acpP Acyl carrier protein, Helicobacter pylori [Q9ZLS1]

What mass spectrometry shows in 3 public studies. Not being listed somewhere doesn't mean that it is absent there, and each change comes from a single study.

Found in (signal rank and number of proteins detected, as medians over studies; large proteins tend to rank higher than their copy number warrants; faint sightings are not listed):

- cultured cells  no. 24 of 1100 (3 studies, 10 to 170)

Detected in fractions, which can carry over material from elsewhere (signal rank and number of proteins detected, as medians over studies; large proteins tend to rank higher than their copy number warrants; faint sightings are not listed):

- cultured cells, shaving supernatant  no. 44 of 800 (1 study)

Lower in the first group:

- shaving supernatant of live Helicobacter pylori strain J99 cells | trypsin shaving vs no trypsin, 20 min, unfixed cells | 1.7x (n=4)

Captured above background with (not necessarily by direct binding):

- avidin pull-downs of probe-labelled Helicobacter pylori 26695 cells | Metro-P3 probe pull-down vs DMSO | 2.1x (n=3)